**Cricetulus griseus I79_006477 (Peroxisomal biogenesis factor 19)**

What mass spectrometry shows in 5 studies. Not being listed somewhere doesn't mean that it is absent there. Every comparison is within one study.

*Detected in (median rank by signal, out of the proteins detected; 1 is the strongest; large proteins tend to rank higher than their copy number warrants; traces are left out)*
CHO cells — #670 of 1100 (1 study)
CHO-K1 cells — #1300 of 3700 (4 studies, 550 to 2200)

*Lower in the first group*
CHO DP-12 cells in fed-batch suspension culture, day 6; concentrated feed (hyperosmolality) vs control medium addition, day 6: 1.7x (n=4)